**PC O-35:4**

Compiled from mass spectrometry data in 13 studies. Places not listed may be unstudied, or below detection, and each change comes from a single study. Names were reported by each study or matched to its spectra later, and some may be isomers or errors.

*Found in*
blood plasma (Homo sapiens): 3 studies
blood plasma (Mus musculus): 2 studies
U2OS cells (Homo sapiens): 1 study
MIA PaCa-2 cells (Homo sapiens): 1 study
feces (Mus musculus): 1 study
heart (Mus musculus): 1 study
blood serum (Mus musculus): 1 study
lung (Mus musculus): 1 study
mPDAC1 cells (Mus musculus): 1 study
pancreatic cancer cells (Mus musculus): 1 study

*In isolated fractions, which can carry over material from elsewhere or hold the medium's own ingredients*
skeletal muscle, mitochondria (Homo sapiens): 1 study
kidney cortex, mitochondria (Rattus norvegicus): 1 study

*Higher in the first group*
serum of adult male C57BL/6 mice | high-fat diet vs chow diet, both with plain water | 3.1× (n=11)
human U2OS osteosarcoma cells expressing Dmr-PERK | dimerizer (24 h) vs untreated | 1.9× (n=3)

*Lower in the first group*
KrasG12D; Trp53-null mouse pancreatic ductal adenocarcinoma cells (mPDAC1) cultured in RPMI-1640 | lipid-depleted vs lipid-replete serum, in RPMI | 2.4× (n=3)
KrasG12D; Trp53-null mouse pancreatic ductal adenocarcinoma cells (mPDAC1) cultured in TIFM | lipid-depleted vs lipid-replete serum, in TIFM | 1.9× (n=3)
KrasG12D; Trp53-null mouse pancreatic ductal adenocarcinoma cells (mPDAC1) cultured in TIFM supplemented with 1.149 mM arginine | lipid-depleted vs lipid-replete serum, in TIFM + arginine | 1.6× (n=3)